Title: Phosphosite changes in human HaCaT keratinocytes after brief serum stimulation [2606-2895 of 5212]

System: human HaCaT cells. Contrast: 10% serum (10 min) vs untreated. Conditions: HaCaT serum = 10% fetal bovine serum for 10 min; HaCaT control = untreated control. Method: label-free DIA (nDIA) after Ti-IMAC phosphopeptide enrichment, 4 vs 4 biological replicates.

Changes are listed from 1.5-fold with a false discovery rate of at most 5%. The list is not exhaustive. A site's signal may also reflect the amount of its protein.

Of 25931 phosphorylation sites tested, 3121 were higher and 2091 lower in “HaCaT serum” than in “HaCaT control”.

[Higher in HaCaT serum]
RAI1 S117 (Retinoic acid-induced protein 1) [Q7Z5J4]: 5.6-fold, 4/4 agree; FKBP15 S619 (FK506-binding protein 15) [Q5T1M5]: 5.5-fold, 4/4 agree; ARHGEF2 S960 (Rho guanine nucleotide exchange factor 2) [Q92974]: 5.5-fold, 4/4 agree; SQSTM1 S233 (Sequestosome-1) [Q13501]: 5.5-fold, 4/4 agree; SLC20A2 S422 (Sodium-dependent phosphate transporter 2) [Q08357]: 5.5-fold, 4/4 agree; BRD3 T15 (Bromodomain-containing protein 3) [Q15059]: 5.5-fold, 4/4 agree; TUT1 T329 (Speckle targeted PIP5K1A-regulated poly(A) polymerase) [Q9H6E5]: 5.5-fold, 4/4 agree; RPS6KB1 S441 (Ribosomal protein S6 kinase beta-1) [P23443]: 5.5-fold, 4/4 agree; MIDN S209 (Midnolin) [Q504T8]: 5.5-fold, 4/4 agree; PKP4 T1174 (Plakophilin-4) [Q99569]: 5.5-fold, 4/4 agree; ZFYVE16 S896 (Zinc finger FYVE domain-containing protein 16) [Q7Z3T8]: 5.5-fold, 4/4 agree; ARMCX3 S110 (Armadillo repeat-containing X-linked protein 3) [Q9UH62]: 5.5-fold, 4/4 agree; TOM1L2 T401 (TOM1-like protein 2) [Q6ZVM7]: 5.5-fold, 4/4 agree; SLC27A2 T577 (Long-chain fatty acid transport protein 2) [O14975]: 5.5-fold, 4/4 agree; PRKD2 S214 (Serine/threonine-protein kinase D2) [Q9BZL6]: 5.5-fold, 4/4 agree; FBXO38 S876 (F-box only protein 38) [Q6PIJ6]: 5.5-fold, 4/4 agree; TBC1D15 S70 (TBC1 domain family member 15) [Q8TC07]: 5.5-fold, 4/4 agree; ZHX1 S202 (Zinc fingers and homeoboxes protein 1) [Q9UKY1]: 5.5-fold, 4/4 agree; KMT2C T2137 (Histone-lysine N-methyltransferase 2C) [Q8NEZ4]: 5.5-fold, 4/4 agree; RPS6KA3 S369 (Ribosomal protein S6 kinase alpha-3) [P51812]: 5.5-fold, 4/4 agree; KDM3B S798 (Lysine-specific demethylase 3B) [Q7LBC6]: 5.5-fold, 4/4 agree; FBLIM1 T51 (Filamin-binding LIM protein 1) [Q8WUP2]: 5.5-fold, 4/4 agree; SETD1B T265 (Histone-lysine N-methyltransferase SETD1B) [Q9UPS6]: 5.4-fold, 4/4 agree; FOXO1 S276 (Forkhead box protein O1) [Q12778]: 5.4-fold, 4/4 agree.
DOP1B S681 (Protein DOP1B) [Q9Y3R5]: 5.4-fold, 4/4 agree; SNX17 S415 (Sorting nexin-17) [Q15036]: 5.4-fold, 4/4 agree; RELB S573 (Transcription factor RelB) [Q01201]: 5.4-fold, 4/4 agree; MAP2K2 S222 (Dual specificity mitogen-activated protein kinase kinase 2) [P36507]: 5.4-fold, 4/4 agree; COBLL1 S305 (Cordon-bleu protein-like 1) [Q53SF7]: 5.4-fold, 4/4 agree; SH3BP2 S278 (SH3 domain-binding protein 2) [P78314]: 5.4-fold, 4/4 agree; ARHGAP29 S1227 (Rho GTPase-activating protein 29) [Q52LW3]: 5.4-fold, 4/4 agree; ZFC3H1 S1046 (Zinc finger C3H1 domain-containing protein) [O60293]: 5.4-fold, 4/4 agree; UIMC1 S627 (BRCA1-A complex subunit RAP80) [Q96RL1]: 5.4-fold, 4/4 agree; CENPC S46 (Centromere protein C) [Q03188]: 5.4-fold, 4/4 agree; PRKD2 S518 (Serine/threonine-protein kinase D2) [Q9BZL6]: 5.3-fold, 4/4 agree; ANLN S485 (Anillin) [Q9NQW6]: 5.3-fold, 4/4 agree; RAB1B T72 (Ras-related protein Rab-1B) [Q9H0U4]: 5.3-fold, 4/4 agree; MCM8 S630 (DNA helicase MCM8) [Q9UJA3]: 5.3-fold, 4/4 agree; ARID5B S483 (AT-rich interactive domain-containing protein 5B) [Q14865]: 5.3-fold, 4/4 agree; ATRIP S518 (ATR-interacting protein) [Q8WXE1]: 5.3-fold, 4/4 agree; PI4KA S256 (Phosphatidylinositol 4-kinase alpha) [P42356]: 5.3-fold, 4/4 agree; PRPF6 S279 (Pre-mRNA-processing factor 6) [O94906]: 5.3-fold, 4/4 agree; RPRD2 S1099 (Regulation of nuclear pre-mRNA domain-containing protein 2) [Q5VT52]: 5.3-fold, 4/4 agree; BCL9L S915 (B-cell CLL/lymphoma 9-like protein) [Q86UU0]: 5.3-fold, 4/4 agree; MINDY1 S103 (Ubiquitin carboxyl-terminal hydrolase MINDY-1) [Q8N5J2]: 5.3-fold, 4/4 agree; SHROOM3 S963 (Protein Shroom3) [Q8TF72]: 5.3-fold, 4/4 agree; FOXO3 S311 (Forkhead box protein O3) [O43524]: 5.3-fold, 4/4 agree; BMP2K S1107 (BMP-2-inducible protein kinase) [Q9NSY1]: 5.3-fold, 4/4 agree.
NIFK S247 (MKI67 FHA domain-interacting nucleolar phosphoprotein) [Q9BYG3]: 5.3-fold, 4/4 agree; RBM7 S136 (RNA-binding protein 7) [Q9Y580]: 5.3-fold, 4/4 agree; PDLIM2 T279 (PDZ and LIM domain protein 2) [Q96JY6]: 5.3-fold, 4/4 agree; RAB5A S29 (Ras-related protein Rab-5A) [P20339]: 5.3-fold, 4/4 agree; RRM1 T751 (Ribonucleoside-diphosphate reductase large subunit) [P23921]: 5.3-fold, 4/4 agree; PKP3 S134 (Plakophilin-3) [Q9Y446]: 5.2-fold, 4/4 agree; SERBP1 S203 (SERPINE1 mRNA-binding protein 1) [Q8NC51]: 5.2-fold, 4/4 agree; EPSTI1 S15 (Epithelial-stromal interaction protein 1) [Q96J88]: 5.2-fold, 4/4 agree; KMT2E S966 (Inactive histone-lysine N-methyltransferase 2E) [Q8IZD2]: 5.2-fold, 4/4 agree; GOLGA3 T664 (Golgin subfamily A member 3) [Q08378]: 5.2-fold, 4/4 agree; EP300 S12 (Histone acetyltransferase p300) [Q09472]: 5.2-fold, 4/4 agree; SNX13 S771 (Sorting nexin-13) [Q9Y5W8]: 5.2-fold, 4/4 agree; RTEL1 S882 (Regulator of telomere elongation helicase 1) [Q9NZ71]: 5.2-fold, 4/4 agree; CABIN1 S1439 (Calcineurin-binding protein cabin-1) [Q9Y6J0]: 5.2-fold, 4/4 agree; TOR1AIP1 S154 (Torsin-1A-interacting protein 1) [Q5JTV8]: 5.2-fold, 4/4 agree; CENPO S35 (Centromere protein O) [Q9BU64]: 5.2-fold, 4/4 agree; DBN1 S312 (Drebrin) [Q16643]: 5.2-fold, 4/4 agree; HECTD1 S1345 (E3 ubiquitin-protein ligase HECTD1) [Q9ULT8]: 5.2-fold, 4/4 agree; TBC1D2B S473 (TBC1 domain family member 2B) [Q9UPU7]: 5.2-fold, 4/4 agree; CRYBG1 S427 (Beta/gamma crystallin domain-containing protein 1) [Q9Y4K1]: 5.2-fold, 4/4 agree; PTK6 Y342 (Protein-tyrosine kinase 6) [Q13882]: 5.2-fold, 4/4 agree; ITPR3 S1843 (Inositol 1,4,5-trisphosphate-gated calcium channel ITPR3) [Q14573]: 5.1-fold, 4/4 agree; AKAP11 S18 (A-kinase anchor protein 11) [Q9UKA4]: 5.1-fold, 4/4 agree; DENND5A S193 (DENN domain-containing protein 5A) [Q6IQ26]: 5.1-fold, 4/4 agree.
CARHSP1 S147 (Calcium-regulated heat-stable protein 1) [Q9Y2V2]: 5.1-fold, 4/4 agree; NAB1 S395 (NGFI-A-binding protein 1) [Q13506]: 5.1-fold, 4/4 agree; BAG6 T1053 (Large proline-rich protein BAG6) [P46379]: 5.1-fold, 4/4 agree; HERC1 S1558 (Probable E3 ubiquitin-protein ligase HERC1) [Q15751]: 5.1-fold, 4/4 agree; TRPM7 S552 (Transient receptor potential cation channel subfamily M member 7) [Q96QT4]: 5.1-fold, 4/4 agree; AHNAK S135 (Neuroblast differentiation-associated protein AHNAK) [Q09666]: 5.1-fold, 4/4 agree; HDGFL2 S454 (Hepatoma-derived growth factor-related protein 2) [Q7Z4V5]: 5.1-fold, 4/4 agree; CLSPN S516 (Claspin) [Q9HAW4]: 5.1-fold, 4/4 agree; VAMP3 S44 (Vesicle-associated membrane protein 3) [Q15836]: 5.1-fold, 4/4 agree; LIMCH1 S377 (LIM and calponin homology domains-containing protein 1) [Q9UPQ0]: 5.1-fold, 4/4 agree; MED13 S751 (Mediator of RNA polymerase II transcription subunit 13) [Q9UHV7]: 5.1-fold, 4/4 agree; AFDN S1774 (Afadin) [P55196]: 5.1-fold, 4/4 agree; GPKOW S35 (G-patch domain and KOW motifs-containing protein) [Q92917]: 5.1-fold, 4/4 agree; BET1L S37 (BET1-like protein) [Q9NYM9]: 5.1-fold, 4/4 agree; EIF4B S230 (Eukaryotic translation initiation factor 4B) [P23588]: 5-fold, 4/4 agree; AKAP13 S1507 (A-kinase anchor protein 13) [Q12802]: 5-fold, 4/4 agree; AHNAK S295 (Neuroblast differentiation-associated protein AHNAK) [Q09666]: 5-fold, 4/4 agree; CEP192 S804 (Centrosomal protein of 192 kDa) [Q8TEP8]: 5-fold, 4/4 agree; TPX2 S257 (Targeting protein for Xklp2) [Q9ULW0]: 5-fold, 4/4 agree; SCRIB S741 (Protein scribble homolog) [Q14160]: 5-fold, 4/4 agree; IRF6 S413 (Interferon regulatory factor 6) [O14896]: 5-fold, 4/4 agree; CEBPZ S959 (CCAAT/enhancer-binding protein zeta) [Q03701]: 5-fold, 4/4 agree; TNS3 S1149 (Tensin-3) [Q68CZ2]: 5-fold, 4/4 agree; SEMA5A S1010 (Semaphorin-5A) [Q13591]: 5-fold, 4/4 agree.
SEC22B S137 (Vesicle-trafficking protein SEC22b) [O75396]: 5-fold, 4/4 agree; ARHGAP29 S521 (Rho GTPase-activating protein 29) [Q52LW3]: 5-fold, 4/4 agree; MTOR T1162 (Serine/threonine-protein kinase mTOR) [P42345]: 5-fold, 4/4 agree; BOD1L1 T2956 (Biorientation of chromosomes in cell division protein 1-like 1) [Q8NFC6]: 5-fold, 4/4 agree; DIP2B S167 (Disco-interacting protein 2 homolog B) [Q9P265]: 5-fold, 4/4 agree; KDM5C S317 (Lysine-specific demethylase 5C) [P41229]: 5-fold, 4/4 agree; SYNPO S263 (Synaptopodin) [Q8N3V7]: 5-fold, 4/4 agree; EEF1B2 S95 (Elongation factor 1-beta) [P24534]: 5-fold, 4/4 agree; MYO5A S1652 (Unconventional myosin-Va) [Q9Y4I1]: 5-fold, 4/4 agree; NELFE S251 (Negative elongation factor E) [P18615]: 5-fold, 4/4 agree; AASDH S649 (Beta-alanine-activating enzyme) [Q4L235]: 5-fold, 4/4 agree; KIF5B T397 (Kinesin-1 heavy chain) [P33176]: 5-fold, 4/4 agree; SVIL S547 (Supervillin) [O95425]: 5-fold, 4/4 agree; SH3D19 S275 (SH3 domain-containing protein 19) [Q5HYK7]: 5-fold, 4/4 agree; C2CD2L S426 (Phospholipid transfer protein C2CD2L) [O14523]: 5-fold, 4/4 agree; RIN2 S501 (Ras and Rab interactor 2) [Q8WYP3]: 5-fold, 4/4 agree; GAB2 S210 (GRB2-associated-binding protein 2) [Q9UQC2]: 5-fold, 4/4 agree; PBRM1 S948 (Protein polybromo-1) [Q86U86]: 5-fold, 4/4 agree; PATJ S960 (InaD-like protein) [Q8NI35]: 5-fold, 4/4 agree; ARHGAP29 S179 (Rho GTPase-activating protein 29) [Q52LW3]: 4.9-fold, 4/4 agree; S100A16 T53 (Protein S100-A16) [Q96FQ6]: 4.9-fold, 4/4 agree; TOPORS S209 (E3 ubiquitin-protein ligase Topors) [Q9NS56]: 4.9-fold, 4/4 agree; SETX S1366 (Probable helicase senataxin) [Q7Z333]: 4.9-fold, 4/4 agree; CIC S1082 (Protein capicua homolog) [Q96RK0]: 4.9-fold, 4/4 agree.
RBSN T588 (Rabenosyn-5) [Q9H1K0]: 4.9-fold, 4/4 agree; PBRM1 S39 (Protein polybromo-1) [Q86U86]: 4.9-fold, 4/4 agree; YTHDC2 S1192 (3'-5' RNA helicase YTHDC2) [Q9H6S0]: 4.9-fold, 4/4 agree; GATA3 S390 (Trans-acting T-cell-specific transcription factor GATA-3) [P23771]: 4.9-fold, 4/4 agree; DSP S2589 (Desmoplakin) [P15924]: 4.9-fold, 4/4 agree; MOB3C T25 (MOB kinase activator 3C) [Q70IA8]: 4.9-fold, 4/4 agree; AFDN S1799 (Afadin) [P55196]: 4.9-fold, 4/4 agree; TCEAL4 S13 (Transcription elongation factor A protein-like 4) [Q96EI5]: 4.9-fold, 4/4 agree; SIK3 S620 (Serine/threonine-protein kinase SIK3) [Q9Y2K2]: 4.9-fold, 4/4 agree; PEAK1 S572 (Inactive tyrosine-protein kinase PEAK1) [Q9H792]: 4.9-fold, 4/4 agree; CAMKK1 S458 (Calcium/calmodulin-dependent protein kinase kinase 1) [Q8N5S9]: 4.9-fold, 4/4 agree; SLF2 S578 (SMC5-SMC6 complex localization factor protein 2) [Q8IX21]: 4.9-fold, 4/4 agree; PHKA2 S729 (Phosphorylase b kinase regulatory subunit alpha, liver isoform) [P46019]: 4.9-fold, 4/4 agree; TBC1D4 T642 (TBC1 domain family member 4) [O60343]: 4.8-fold, 4/4 agree; MARK3 S45 (MAP/microtubule affinity-regulating kinase 3) [P27448]: 4.8-fold, 4/4 agree; CDKL5 S407 (Cyclin-dependent kinase-like 5) [O76039]: 4.8-fold, 4/4 agree; PCF11 S645 (Pre-mRNA cleavage complex 2 protein Pcf11) [O94913]: 4.8-fold, 4/4 agree; PPFIBP1 S40 (Liprin-beta-1) [Q86W92]: 4.8-fold, 4/4 agree; PARN Y161 (Poly(A)-specific ribonuclease PARN) [O95453]: 4.8-fold, 4/4 agree; SEPTIN10 S434 (Septin-10) [Q9P0V9]: 4.8-fold, 4/4 agree; ZFYVE27 S16 (Protrudin) [Q5T4F4]: 4.8-fold, 4/4 agree; ZFYVE16 S946 (Zinc finger FYVE domain-containing protein 16) [Q7Z3T8]: 4.8-fold, 4/4 agree; DENND4C S1225 (DENN domain-containing protein 4C) [Q5VZ89]: 4.8-fold, 4/4 agree; SLF2 S317 (SMC5-SMC6 complex localization factor protein 2) [Q8IX21]: 4.8-fold, 4/4 agree.
SYNJ1 S1421 (Synaptojanin-1) [O43426]: 4.8-fold, 4/4 agree.

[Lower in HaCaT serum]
ADD3 S647 (Gamma-adducin) [Q9UEY8]: 2.7-fold, 4/4 agree; FBXO42 T378 (F-box only protein 42) [Q6P3S6]: 2.7-fold, 4/4 agree; OTUB1 S16 (Ubiquitin thioesterase OTUB1) [Q96FW1]: 2.7-fold, 4/4 agree; PRAG1 S907 (Inactive tyrosine-protein kinase PRAG1) [Q86YV5]: 2.7-fold, 4/4 agree; RIF1 T1408 (Telomere-associated protein RIF1) [Q5UIP0]: 2.6-fold, 4/4 agree; SYNPO S833 (Synaptopodin) [Q8N3V7]: 2.6-fold, 4/4 agree; ARHGEF40 S262 (Rho guanine nucleotide exchange factor 40) [Q8TER5]: 2.6-fold, 4/4 agree; SRSF1 Y202 (Serine/arginine-rich splicing factor 1) [Q07955]: 2.6-fold, 4/4 agree; SIPA1L3 S100 (Signal-induced proliferation-associated 1-like protein 3) [O60292]: 2.6-fold, 4/4 agree; PIKFYVE S1754 (1-phosphatidylinositol 3-phosphate 5-kinase) [Q9Y2I7]: 2.6-fold, 4/4 agree; WDR36 S807 (WD repeat-containing protein 36) [Q8NI36]: 2.6-fold, 4/4 agree; SRRM2 S1694 (Serine/arginine repetitive matrix protein 2) [Q9UQ35]: 2.6-fold, 4/4 agree; SH3BP1 S17 (SH3 domain-binding protein 1) [Q9Y3L3]: 2.6-fold, 4/4 agree; PNPLA6 T359 (Patatin-like phospholipase domain-containing protein 6) [Q8IY17]: 2.6-fold, 4/4 agree; PRP4K S20 (Serine/threonine-protein kinase PRP4 homolog) [Q13523]: 2.6-fold, 4/4 agree; MAP7D1 S399 (MAP7 domain-containing protein 1) [Q3KQU3]: 2.6-fold, 4/4 agree; CLOCK S427 (Circadian locomoter output cycles protein kaput) [O15516]: 2.6-fold, 4/4 agree; EGLN1 S125 (Egl nine homolog 1) [Q9GZT9]: 2.6-fold, 4/4 agree; ATXN2L S339 (Ataxin-2-like protein) [Q8WWM7]: 2.6-fold, 4/4 agree; ROBO1 S1055 (Roundabout homolog 1) [Q9Y6N7]: 2.6-fold, 4/4 agree; HIVEP1 S1158 (Zinc finger protein 40) [P15822]: 2.6-fold, 4/4 agree; NCBP2 S130 (Nuclear cap-binding protein subunit 2) [P52298]: 2.6-fold, 4/4 agree.
EFCAB7 S212 (EF-hand calcium-binding domain-containing protein 7) [A8K855]: 2.6-fold, 4/4 agree; TRIP12 S997 (E3 ubiquitin-protein ligase TRIP12) [Q14669]: 2.6-fold, 4/4 agree; SBF2 S1687 (Myotubularin-related protein 13) [Q86WG5]: 2.6-fold, 4/4 agree; USP31 S887 (Ubiquitin carboxyl-terminal hydrolase 31) [Q70CQ4]: 2.6-fold, 4/4 agree; GTF2I T558 (General transcription factor II-I) [P78347]: 2.6-fold, 4/4 agree; FAM83B S809 (Protein FAM83B) [Q5T0W9]: 2.6-fold, 4/4 agree; MICALL2 S153 (MICAL-like protein 2) [Q8IY33]: 2.6-fold, 4/4 agree; RBL1 S762 (Retinoblastoma-like protein 1) [P28749]: 2.6-fold, 4/4 agree; NDE1 S211 (Nuclear distribution protein nudE homolog 1) [Q9NXR1]: 2.6-fold, 4/4 agree; PRRC2A T2076 (Protein PRRC2A) [P48634]: 2.6-fold, 4/4 agree; ESCO1 S200 (N-acetyltransferase ESCO1) [Q5FWF5]: 2.6-fold, 4/4 agree; SMCR8 S498 (Guanine nucleotide exchange protein SMCR8) [Q8TEV9]: 2.6-fold, 4/4 agree; STK10 S438 (Serine/threonine-protein kinase 10) [O94804]: 2.6-fold, 4/4 agree; CEP68 S447 (Centrosomal protein of 68 kDa) [Q76N32]: 2.6-fold, 4/4 agree; ORAI2 S33 (Protein orai-2) [Q96SN7]: 2.6-fold, 4/4 agree; CTNND1 T310 (Catenin delta-1) [O60716]: 2.6-fold, 4/4 agree; SH3BP4 S279 (SH3 domain-binding protein 4) [Q9P0V3]: 2.6-fold, 4/4 agree; NHSL3 S862 (NHS-like protein 3) [Q9P206]: 2.6-fold, 4/4 agree; STIM1 S575 (Stromal interaction molecule 1) [Q13586]: 2.5-fold, 4/4 agree; CEP68 S435 (Centrosomal protein of 68 kDa) [Q76N32]: 2.5-fold, 4/4 agree; GPRIN1 S895 (G protein-regulated inducer of neurite outgrowth 1) [Q7Z2K8]: 2.5-fold, 4/4 agree; SUPT20H S519 (Transcription factor SPT20 homolog) [Q8NEM7]: 2.5-fold, 4/4 agree.
TRERF1 S1066 (Transcriptional-regulating factor 1) [Q96PN7]: 2.5-fold, 4/4 agree; RACGAP1 T588 (Rac GTPase-activating protein 1) [Q9H0H5]: 2.5-fold, 4/4 agree; PIKFYVE S299 (1-phosphatidylinositol 3-phosphate 5-kinase) [Q9Y2I7]: 2.5-fold, 4/4 agree; ERCC6L S1069 (DNA excision repair protein ERCC-6-like) [Q2NKX8]: 2.5-fold, 4/4 agree; USP32 S1372 (Ubiquitin carboxyl-terminal hydrolase 32) [Q8NFA0]: 2.5-fold, 4/4 agree; MTMR1 S39 (Phosphatidylinositol-3-phosphate phosphatase MTMR1) [Q13613]: 2.5-fold, 4/4 agree; KRT5 S574 (Keratin, type II cytoskeletal 5) [P13647]: 2.5-fold, 4/4 agree; KMT2B S1917 (Histone-lysine N-methyltransferase 2B) [Q9UMN6]: 2.5-fold, 4/4 agree; MAST3 S134 (Microtubule-associated serine/threonine-protein kinase 3) [O60307]: 2.5-fold, 4/4 agree; ARHGAP21 S671 (Rho GTPase-activating protein 21) [Q5T5U3]: 2.5-fold, 4/4 agree; CXXC5 S48 (CXXC-type zinc finger protein 5) [Q7LFL8]: 2.5-fold, 4/4 agree; AHNAK S3326 (Neuroblast differentiation-associated protein AHNAK) [Q09666]: 2.5-fold, 4/4 agree; MAP7D1 T585 (MAP7 domain-containing protein 1) [Q3KQU3]: 2.5-fold, 4/4 agree; MIA2 S1156 (Melanoma inhibitory activity protein 2) [Q96PC5]: 2.5-fold, 4/4 agree; FRMD4B S662 (FERM domain-containing protein 4B) [Q9Y2L6]: 2.5-fold, 4/4 agree; SPECC1L S881 (Cytospin-A) [Q69YQ0]: 2.5-fold, 4/4 agree; MAP7D1 S479 (MAP7 domain-containing protein 1) [Q3KQU3]: 2.5-fold, 4/4 agree; MARK2 S390 (Serine/threonine-protein kinase MARK2) [Q7KZI7]: 2.5-fold, 4/4 agree; DIDO1 T1469 (Death-inducer obliterator 1) [Q9BTC0]: 2.5-fold, 4/4 agree; STMN3 S73 (Stathmin-3) [Q9NZ72]: 2.5-fold, 4/4 agree; SIK3 S748 (Serine/threonine-protein kinase SIK3) [Q9Y2K2]: 2.5-fold, 4/4 agree; PPP1R13L S395 (RelA-associated inhibitor) [Q8WUF5]: 2.5-fold, 4/4 agree.
EEF2 T54 (Elongation factor 2) [P13639]: 2.5-fold, 4/4 agree; EPN1 S536 (Epsin-1) [Q9Y6I3]: 2.5-fold, 4/4 agree; FAM117A S428 (Protein FAM117A) [Q9C073]: 2.5-fold, 4/4 agree; PHLDB2 S489 (Pleckstrin homology-like domain family B member 2) [Q86SQ0]: 2.5-fold, 4/4 agree; MARK1 S403 (Serine/threonine-protein kinase MARK1) [Q9P0L2]: 2.5-fold, 4/4 agree; ARHGAP21 S1418 (Rho GTPase-activating protein 21) [Q5T5U3]: 2.5-fold, 4/4 agree; HJURP S595 (Holliday junction recognition protein) [Q8NCD3]: 2.5-fold, 4/4 agree; SLC25A3 S33 (Solute carrier family 25 member 3) [Q00325]: 2.5-fold, 4/4 agree; CAMSAP1 S862 (Calmodulin-regulated spectrin-associated protein 1) [Q5T5Y3]: 2.5-fold, 4/4 agree; KIZ S623 (Centrosomal protein kizuna) [Q2M2Z5]: 2.5-fold, 4/4 agree; KIAA1671 S1312 (Uncharacterized protein KIAA1671) [Q9BY89]: 2.5-fold, 4/4 agree; KIF4A T1161 (Chromosome-associated kinesin KIF4A) [O95239]: 2.5-fold, 4/4 agree; MBD6 S211 (Methyl-CpG-binding domain protein 6) [Q96DN6]: 2.5-fold, 4/4 agree; CALCOCO2 S390 (Calcium-binding and coiled-coil domain-containing protein 2) [Q13137]: 2.5-fold, 4/4 agree; DDB2 S82 (DNA damage-binding protein 2) [Q92466]: 2.5-fold, 4/4 agree; AHNAK T490 (Neuroblast differentiation-associated protein AHNAK) [Q09666]: 2.5-fold, 4/4 agree; SMARCA4 T308 (SWI/SNF-related matrix-associated actin-dependent regulator of chromatin subfamily A member 4) [P51532]: 2.5-fold, 4/4 agree; SMARCA4 S312 (SWI/SNF-related matrix-associated actin-dependent regulator of chromatin subfamily A member 4) [P51532]: 2.5-fold, 4/4 agree; MSL1 S362 (Male-specific lethal 1 homolog) [Q68DK7]: 2.5-fold, 4/4 agree; UNG S14 (Uracil-DNA glycosylase) [P13051]: 2.5-fold, 4/4 agree; ABLIM1 S458 (Actin-binding LIM protein 1) [O14639]: 2.5-fold, 4/4 agree; LIMD1 S421 (LIM domain-containing protein 1) [Q9UGP4]: 2.5-fold, 4/4 agree.
MID2 S116 (Probable E3 ubiquitin-protein ligase MID2) [Q9UJV3]: 2.5-fold, 4/4 agree; SH3D19 S65 (SH3 domain-containing protein 19) [Q5HYK7]: 2.5-fold, 4/4 agree; TTC1 S265 (Tetratricopeptide repeat protein 1) [Q99614]: 2.4-fold, 4/4 agree; MADD S930 (MAP kinase-activating death domain protein) [Q8WXG6]: 2.4-fold, 4/4 agree; NHSL3 S545 (NHS-like protein 3) [Q9P206]: 2.4-fold, 4/4 agree; DEF6 S597 (Differentially expressed in FDCP 6 homolog) [Q9H4E7]: 2.4-fold, 4/4 agree; TRIM29 S98 (Tripartite motif-containing protein 29) [Q14134]: 2.4-fold, 4/4 agree; DPYSL2 S542 (Dihydropyrimidinase-related protein 2) [Q16555]: 2.4-fold, 4/4 agree; TANC2 T434 (Protein TANC2) [Q9HCD6]: 2.4-fold, 4/4 agree; PTPN1 S50 (Tyrosine-protein phosphatase non-receptor type 1) [P18031]: 2.4-fold, 4/4 agree; NCOR2 S1858 (Nuclear receptor corepressor 2) [Q9Y618]: 2.4-fold, 4/4 agree; LSR S424 (Lipolysis-stimulated lipoprotein receptor) [Q86X29]: 2.4-fold, 4/4 agree; ZSWIM8 S1130 (Zinc finger SWIM domain-containing protein 8) [A7E2V4]: 2.4-fold, 4/4 agree; OSBP S386 (Oxysterol-binding protein 1) [P22059]: 2.4-fold, 4/4 agree; SEPTIN9 S85 (Septin-9) [Q9UHD8]: 2.4-fold, 4/4 agree; SEPTIN9 T42 (Septin-9) [Q9UHD8]: 2.4-fold, 4/4 agree; HTT S432 (Huntingtin) [P42858]: 2.4-fold, 4/4 agree; BRCA1 S1191 (Breast cancer type 1 susceptibility protein) [P38398]: 2.4-fold, 4/4 agree; PATL1 S278 (Protein PAT1 homolog 1) [Q86TB9]: 2.4-fold, 4/4 agree; SEPTIN9 S332 (Septin-9) [Q9UHD8]: 2.4-fold, 4/4 agree; PABIR2 S245 (PABIR family member 2) [Q7Z309]: 2.4-fold, 4/4 agree; ITGB4 S1518 (Integrin beta-4) [P16144]: 2.4-fold, 4/4 agree.
IMMT S390 (MICOS complex subunit MIC60) [Q16891]: 2.4-fold, 4/4 agree; DLG5 S864 (Disks large homolog 5) [Q8TDM6]: 2.4-fold, 4/4 agree; DYRK1A S555 (Dual specificity tyrosine-phosphorylation-regulated kinase 1A) [Q13627]: 2.4-fold, 4/4 agree; LIMD1 S272 and/or S277 (LIM domain-containing protein 1) [Q9UGP4]: 2.4-fold, 4/4 agree; SEC16A S331 (Protein transport protein Sec16A) [O15027]: 2.4-fold, 4/4 agree; ARHGAP12 S215 (Rho GTPase-activating protein 12) [Q8IWW6]: 2.4-fold, 4/4 agree; ARHGAP21 S612 (Rho GTPase-activating protein 21) [Q5T5U3]: 2.4-fold, 4/4 agree; ZNF516 S926 (Zinc finger protein 516) [Q92618]: 2.4-fold, 4/4 agree; BUD13 S407 (BUD13 homolog) [Q9BRD0]: 2.4-fold, 4/4 agree; DENND4A S731 (C-myc promoter-binding protein) [Q7Z401]: 2.4-fold, 4/4 agree; MNAT1 S279 (CDK-activating kinase assembly factor MAT1) [P51948]: 2.4-fold, 4/4 agree; PAPOLA S537 (Poly(A) polymerase alpha) [P51003]: 2.4-fold, 4/4 agree; MYO9B S1242 (Unconventional myosin-IXb) [Q13459]: 2.4-fold, 4/4 agree; SRSF1 S238 (Serine/arginine-rich splicing factor 1) [Q07955]: 2.4-fold, 4/4 agree; WNK1 S1261 (Serine/threonine-protein kinase WNK1) [Q9H4A3]: 2.4-fold, 4/4 agree; WDR44 T219 (WD repeat-containing protein 44) [Q5JSH3]: 2.4-fold, 4/4 agree; PRRC2C T2673 (Protein PRRC2C) [Q9Y520]: 2.4-fold, 4/4 agree; PRRC2C T2682 (Protein PRRC2C) [Q9Y520]: 2.4-fold, 4/4 agree; MADD S820 (MAP kinase-activating death domain protein) [Q8WXG6]: 2.4-fold, 4/4 agree; OSBPL10 S30 (Oxysterol-binding protein-related protein 10) [Q9BXB5]: 2.4-fold, 4/4 agree; NHSL3 S858 (NHS-like protein 3) [Q9P206]: 2.4-fold, 4/4 agree; HIVEP3 S993 (Transcription factor HIVEP3) [Q5T1R4]: 2.4-fold, 4/4 agree.
INO80B S132 (INO80 complex subunit B) [Q9C086]: 2.4-fold, 4/4 agree; SPEG S557 (Striated muscle preferentially expressed protein kinase) [Q15772]: 2.4-fold, 4/4 agree; LUZP1 S423 (Leucine zipper protein 1) [Q86V48]: 2.4-fold, 4/4 agree; GPSM2 T418 (G-protein-signaling modulator 2) [P81274]: 2.4-fold, 4/4 agree; PRRC2A T782 (Protein PRRC2A) [P48634]: 2.4-fold, 4/4 agree; ARHGAP21 S1527 (Rho GTPase-activating protein 21) [Q5T5U3]: 2.4-fold, 4/4 agree; FHDC1 S525 (FH2 domain-containing protein 1) [Q9C0D6]: 2.4-fold, 4/4 agree; CLASRP S456 (CLK4-associating serine/arginine rich protein) [Q8N2M8]: 2.3-fold, 4/4 agree; PDLIM2 S134 (PDZ and LIM domain protein 2) [Q96JY6]: 2.3-fold, 4/4 agree; HIVEP1 S1180 (Zinc finger protein 40) [P15822]: 2.3-fold, 4/4 agree; ITSN2 S884 (Intersectin-2) [Q9NZM3]: 2.3-fold, 4/4 agree; DENND4C S1252 (DENN domain-containing protein 4C) [Q5VZ89]: 2.3-fold, 4/4 agree; SCYL3 S707 (Protein-associating with the carboxyl-terminal domain of ezrin) [Q8IZE3]: 2.3-fold, 4/4 agree.